**psma2 (Proteasome subunit alpha type-2) in Xenopus laevis**

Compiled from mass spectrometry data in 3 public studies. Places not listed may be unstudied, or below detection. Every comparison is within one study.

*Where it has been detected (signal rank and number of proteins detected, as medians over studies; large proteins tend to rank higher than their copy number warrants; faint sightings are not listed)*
* oocytes  no. 250 of 5100 (1 study)

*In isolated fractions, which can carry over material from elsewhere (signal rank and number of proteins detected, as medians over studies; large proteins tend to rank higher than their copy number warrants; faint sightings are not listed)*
* egg extract, sucrose gradient fraction  no. 30 of 2000 (1 study)
* egg extract, chromatin  no. 130 of 500 (1 study)